Extracellular vesicle versus soluble protein fractions of human MRC5 lung fibroblast conditioned medium (1 to 152 of 456)

Conditioned medium from serum-starved human MRC5 fetal lung fibroblasts was fractionated by size-exclusion chromatography. Early fractions were pooled as extracellular vesicles and late fractions as soluble factors. The comparison therefore contrasts two physical fractions of the same secretome rather than a treatment and a control.

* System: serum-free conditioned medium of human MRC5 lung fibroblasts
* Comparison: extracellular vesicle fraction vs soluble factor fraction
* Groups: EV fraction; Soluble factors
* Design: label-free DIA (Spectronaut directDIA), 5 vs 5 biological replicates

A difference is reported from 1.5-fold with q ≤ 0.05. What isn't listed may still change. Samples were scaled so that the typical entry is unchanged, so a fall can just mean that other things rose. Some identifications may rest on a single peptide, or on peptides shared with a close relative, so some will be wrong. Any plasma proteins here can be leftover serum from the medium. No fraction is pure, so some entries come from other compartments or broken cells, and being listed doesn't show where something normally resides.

Of 1075 proteins compared, 252 were higher and 204 lower in “EV fraction” than in “Soluble factors”.

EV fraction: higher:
symbol	description	fold change	same direction in
SLC1A5	Neutral amino acid transporter B(0)	210-fold	5/5
RRAS	Ras-related protein R-Ras	180-fold	5/5
VCAN	Versican core protein	160-fold	5/5
TSPAN14	Tetraspanin-14	100-fold	2/2
SLC16A3	Monocarboxylate transporter 4	79-fold	5/5
ENPP2	Autotaxin	68-fold	3/3
HNRNPM	Heterogeneous nuclear ribonucleoprotein M	61-fold	5/5
TKFC	Triokinase/FMN cyclase	59-fold	2/2
EVA1B	Protein eva-1 homolog B	55-fold	5/5
ARL6IP5	PRA1 family protein 3	53-fold	5/5
SCAMP3	Secretory carrier-associated membrane protein 3	52-fold	4/4
CPNE3	Copine-3	51-fold	2/2
LPAR1	Lysophosphatidic acid receptor 1	48-fold	5/5
CD151	CD151 antigen	46-fold	5/5
PLSCR3	Phospholipid scramblase 3	39-fold	5/5
TSPAN4	Tetraspanin-4	38-fold	5/5
SLC25A10	Mitochondrial dicarboxylate carrier	34-fold	5/5
CD81	CD81 antigen	33-fold	5/5
RALA	Ras-related protein Ral-A	31-fold	3/3
TSPAN6	Tetraspanin-6	30-fold	5/5
ATP1A1	Sodium/potassium-transporting ATPase subunit alpha-1	30-fold	5/5
GNAS	Guanine nucleotide-binding protein G(s) subunit alpha isoforms short	30-fold	4/4
ITGA3	Integrin alpha-3	29-fold	5/5
SDCBP	Syntenin-1	29-fold	5/5
FZD7	Frizzled-7	29-fold	5/5
IGSF8	Immunoglobulin superfamily member 8	28-fold	5/5
THY1	Thy-1 membrane glycoprotein	27-fold	5/5
SOD1	Superoxide dismutase [Cu-Zn]	26-fold	2/2
DIP2B	Disco-interacting protein 2 homolog B	24-fold	5/5
CD82	CD82 antigen	24-fold	5/5
IST1	IST1 homolog	23-fold	5/5
JUP	Junction plakoglobin	23-fold	5/5
CD9	CD9 antigen	22-fold	5/5
DSP	Desmoplakin	22-fold	5/5
TTYH3	Protein tweety homolog 3	22-fold	5/5
SDC1	Syndecan-1	21-fold	5/5
AGRN	Agrin	21-fold	5/5
RPL27A	Large ribosomal subunit protein uL15	21-fold	2/2
MAMDC2	MAM domain-containing protein 2	20-fold	5/5
SLC25A5	ADP/ATP translocase 2	20-fold	5/5
PTX3	Pentraxin-related protein PTX3	19-fold	5/5
NT5E	5'-nucleotidase	19-fold	5/5
SSC5D	Soluble scavenger receptor cysteine-rich domain-containing protein SSC5D	18-fold	5/5
LAMA5	Laminin subunit alpha-5	18-fold	5/5
ITGA1	Integrin alpha-1	18-fold	5/5
ITGAV	Integrin alpha-V	16-fold	5/5
SLC44A2	Choline transporter-like protein 2	16-fold	5/5
PDCD6	Programmed cell death protein 6	15-fold	4/4
ITGB1	Integrin beta-1	15-fold	5/5
ANXA6	Annexin A6	15-fold	5/5
GPRC5A	Retinoic acid-induced protein 3	15-fold	5/5
ARG1	Arginase-1	15-fold	5/5
RAB7A	Ras-related protein Rab-7a	14-fold	5/5
LAMA4	Laminin subunit alpha-4	14-fold	5/5
LAMA1	Laminin subunit alpha-1	14-fold	5/5
TMOD2	Tropomodulin-2	14-fold	3/3
SNX18	Sorting nexin-18	13-fold	5/5
ABI3BP	Target of Nesh-SH3	13-fold	5/5
SRP14	Signal recognition particle 14 kDa protein	13-fold	5/5

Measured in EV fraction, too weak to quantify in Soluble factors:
gene name	description	replicates detected
CD63	CD63 antigen	5/5
TSPAN3	Tetraspanin-3	5/5
TMBIM1	Protein lifeguard 3	5/5
SCARB2	Lysosome membrane protein 2	4/5
F3	Tissue factor	5/5
SLC16A1	Monocarboxylate transporter 1	5/5
PTGFRN	Prostaglandin F2 receptor negative regulator	5/5
HAPLN3	Hyaluronan and proteoglycan link protein 3	5/5
GJA1	Gap junction alpha-1 protein	5/5
RAP2B	Ras-related protein Rap-2b	5/5
PKP1	Plakophilin-1	5/5
MRGPRF	Mas-related G-protein coupled receptor member F	5/5
SLC16A2	Monocarboxylate transporter 8	4/5
GSDMA	Gasdermin-A	5/5
FZD2	Frizzled-2	5/5
ATP2B1	Plasma membrane calcium-transporting ATPase 1	4/5
TMEM106B	Transmembrane protein 106B	5/5
CAV1	Caveolin-1	5/5
SLC2A3/SLC2A14	Solute carrier family 2, facilitated glucose transporter member 3	5/5
CCDC50	Coiled-coil domain-containing protein 50	5/5
ZDHHC5	Palmitoyltransferase ZDHHC5	4/5
SRI	Sorcin	4/5
RRAS2	Ras-related protein R-Ras2	5/5
TMEM51	Transmembrane protein 51	5/5
POF1B	Protein POF1B	5/5
CHRM2	Muscarinic acetylcholine receptor M2	4/5
MPZL1	Myelin protein zero-like protein 1	4/5
CHMP2A	Charged multivesicular body protein 2a	4/5
TMEM47	Transmembrane protein 47	4/5
SERINC1	Serine incorporator 1	5/5
SLC7A1	High affinity cationic amino acid transporter 1	4/5
SLC35B2	Adenosine 3'-phospho 5'-phosphosulfate transporter 1	5/5
RFTN1	Raftlin	5/5
SLC16A7	Monocarboxylate transporter 2	4/5
SLC35F6	Solute carrier family 35 member F6	4/5

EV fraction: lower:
gene	protein	fold change	same direction in
CHD4	Chromodomain-helicase-DNA-binding protein 4	44-fold	3/3
MMP2	72 kDa type IV collagenase	38-fold	5/5
SFRP1	Secreted frizzled-related protein 1	29-fold	3/3
SERPINE1	Plasminogen activator inhibitor 1	24-fold	5/5
ARPC1B	Actin-related protein 2/3 complex subunit 1B	23-fold	2/2
LDHB	L-lactate dehydrogenase B chain	20-fold	5/5
GAS6	Growth arrest-specific protein 6	17-fold	5/5
QSOX1	Sulfhydryl oxidase 1	15-fold	5/5
DTX4	E3 ubiquitin-protein ligase DTX4	15-fold	3/3
AOC3	Amine oxidase [copper-containing] 3	15-fold	3/3
CTSB	Cathepsin B	14-fold	5/5
ALDOA	Fructose-bisphosphate aldolase A	14-fold	5/5
TIMP1	Metalloproteinase inhibitor 1	13-fold	3/3
EFEMP1	EGF-containing fibulin-like extracellular matrix protein 1	13-fold	5/5
NME2	Nucleoside diphosphate kinase B	13-fold	5/5
LDHA	L-lactate dehydrogenase A chain	12-fold	5/5
CALR	Calreticulin	12-fold	5/5
PCOLCE	Procollagen C-endopeptidase enhancer 1	12-fold	5/5
SSB	Lupus La protein	11-fold	4/4
PLTP	Phospholipid transfer protein	11-fold	5/5
CLEC11A	C-type lectin domain family 11 member A	11-fold	4/4
OLFML3	Olfactomedin-like protein 3	10-fold	4/4
C1S	Complement C1s subcomponent	10-fold	5/5
HSP90B1	Endoplasmin	10-fold	5/5
VCL	Vinculin	10-fold	5/5
FSTL1	Follistatin-related protein 1	10-fold	2/2
ANGPT1	Angiopoietin-1	9.7-fold	2/2
RNH1	Ribonuclease inhibitor	9.7-fold	5/5
C4A	Complement C4-A	9.7-fold	3/3
C1R	Complement C1r subcomponent	9.4-fold	5/5
GPI	Glucose-6-phosphate isomerase	9.2-fold	5/5
HEXA	Beta-hexosaminidase subunit alpha	9.2-fold	3/3
C1RL	Complement C1r subcomponent-like protein	9.1-fold	5/5
ACTN4	Alpha-actinin-4	9.1-fold	5/5
ACTN1	Alpha-actinin-1	9.1-fold	5/5
TNPO1	Transportin-1	9.1-fold	5/5
ARPC4	Actin-related protein 2/3 complex subunit 4	9-fold	4/4
PSMB5	Proteasome subunit beta type-5	8.9-fold	4/4
FAM53C	Protein FAM53C	8.7-fold	3/3
DKK3	Dickkopf-related protein 3	8.6-fold	2/2
MANBA	Beta-mannosidase	8.5-fold	3/3
YWHAB	14-3-3 protein beta/alpha	8.5-fold	5/5
TXNRD1	Thioredoxin reductase 1, cytoplasmic	8.2-fold	5/5
EFEMP2	EGF-containing fibulin-like extracellular matrix protein 2	8-fold	5/5
ILF3	Interleukin enhancer-binding factor 3	7.5-fold	4/4
GSTO1	Glutathione S-transferase omega-1	7.5-fold	3/3
ILF2	Interleukin enhancer-binding factor 2	7.4-fold	3/3
YWHAZ	14-3-3 protein zeta/delta	7.3-fold	5/5
PXDN	Peroxidasin homolog	7.2-fold	5/5
PSMB3	Proteasome subunit beta type-3	7.1-fold	3/3
GALNT5	Polypeptide N-acetylgalactosaminyltransferase 5	7.1-fold	4/4
TPI1	Triosephosphate isomerase	7-fold	5/5
IGFBP3	Insulin-like growth factor-binding protein 3	7-fold	5/5
HSP90AA1	Heat shock protein HSP 90-alpha	6.8-fold	5/5
NCL	Nucleolin	6.7-fold	4/4
PSMB4	Proteasome subunit beta type-4	6.7-fold	4/4
YWHAE	14-3-3 protein epsilon	6.5-fold	5/5
TPM1	Tropomyosin alpha-1 chain	6.4-fold	2/2

The vesicle side is enriched in tetraspanins (CD81, CD63, CD151, TSPAN4, TSPAN6, TSPAN14), syntenin-1 and PTGFRN. It also carries membrane transporters such as SLC1A5, SLC16A3 and the Na+/K+-ATPase, together with small GTPases, all as expected for membrane-bounded vesicles. The soluble side holds secreted proteins such as MMP2, SFRP1, PAI-1, GAS6, TIMP1 and angiopoietin-1, as well as cytosolic enzymes like lactate dehydrogenases and aldolase.